== lpd-9 (LiPid Depleted), Caenorhabditis elegans [Q22641] ==

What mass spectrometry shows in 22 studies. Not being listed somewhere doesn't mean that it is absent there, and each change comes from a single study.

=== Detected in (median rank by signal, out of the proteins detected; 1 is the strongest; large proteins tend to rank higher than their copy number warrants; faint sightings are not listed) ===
- whole body | rank 1100 of 5100 (4 studies, 900 to 1400)
- larva | rank 910 of 3300 (1 study)
- dauer larva | rank 890 of 3100 (1 study)
- young adult | rank 1400 of 5200 (2 studies, 1200 to 1500)
- intestine | rank 920 of 2100 (1 study)
- L4 larva | rank 870 of 1700 (1 study)
- whole organism | rank 1400 of 4100 (6 studies, 880 to 2100)
- adult worm | rank 1100 of 2100 (1 study)
- gonad | rank 1300 of 2500 (1 study)
- whole animal | rank 2100 of 5000 (3 studies, 1100 to 2700)

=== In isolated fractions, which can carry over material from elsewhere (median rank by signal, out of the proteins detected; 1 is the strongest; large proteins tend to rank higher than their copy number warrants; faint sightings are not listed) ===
- whole animal, polysomes | rank 360 of 2900 (1 study)

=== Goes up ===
- whole day 5 adult Caenorhabditis elegans worms; rpn-6 RNAi vs empty vector RNAi: quantified only in rpn-6 RNAi (n=3)

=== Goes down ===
- insoluble protein aggregates from Caenorhabditis elegans; day 6 vs day 0, wild type: quantified only in wt D0 (n=3)
- soluble fraction of lysate from non-synchronized hsp-17 deletion Caenorhabditis elegans heated at 37 °C; added Sip1 vs no added chaperone: 1.6-fold (n=4)
- whole adult C. elegans worms; day 5 vs day 1 of adulthood, wild type: 1.9-fold (n=4)
- whole adult C. elegans worms; day 15 vs day 1 of adulthood, wild type: 1.7-fold (n=4)

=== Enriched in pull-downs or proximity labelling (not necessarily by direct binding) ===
- anti-GFP immunoprecipitates from Caenorhabditis elegans animals; ENDU-2::EGFP pull-down vs control pull-down: quantified only in ENDU-2 IP (n=2)

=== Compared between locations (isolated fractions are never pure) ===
- Caenorhabditis elegans; gonad vs intestine, single-worm tissue: 2.2-fold lower (n=6)
- Caenorhabditis elegans; gonad vs intestine, tissue pooled from five worms: 4.1-fold lower (n=4)